ZEAMMB73_Zm00001d026619 – Pyruvate kinase in Zea mays

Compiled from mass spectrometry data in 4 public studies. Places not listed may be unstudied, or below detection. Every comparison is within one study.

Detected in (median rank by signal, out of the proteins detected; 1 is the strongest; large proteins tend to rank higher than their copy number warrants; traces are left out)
root (Zea mays with Herbaspirillum seropedicae) | rank 200 of 1000 (1 study)
root | rank 670 of 3700 (2 studies, 230 to 1100)
embryo | rank 960 of 1700 (1 study)